Equus caballus SPG7 (spastic paraplegia 7 (pure and complicated autosomal recessive))

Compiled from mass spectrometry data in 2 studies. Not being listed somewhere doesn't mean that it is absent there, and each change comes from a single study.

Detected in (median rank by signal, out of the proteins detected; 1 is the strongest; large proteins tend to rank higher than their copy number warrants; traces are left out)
* right ventricle  #780 of 4600 (1 study)
* left ventricle  #1100 of 3600 (2 studies, 710 to 1500)
* right atrium  #1300 of 3900 (2 studies, 900 to 1700)
* left atrium  #1300 of 3800 (2 studies, 870 to 1800)